A0A3Q2I7K7 Globin domain-containing protein in Equus caballus

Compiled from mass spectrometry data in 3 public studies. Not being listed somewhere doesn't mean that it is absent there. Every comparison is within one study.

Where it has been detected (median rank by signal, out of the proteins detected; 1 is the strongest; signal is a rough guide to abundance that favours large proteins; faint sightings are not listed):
  endometrium — rank 6 of 2000 (1 study)
  uterine fluid — rank 40 of 360 (1 study)
  blood plasma — rank 49 of 91 (1 study)

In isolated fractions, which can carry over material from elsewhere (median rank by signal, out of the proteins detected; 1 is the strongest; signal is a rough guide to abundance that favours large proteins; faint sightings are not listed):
  blood plasma, depleted of abundant proteins — rank 140 of 930 (1 study)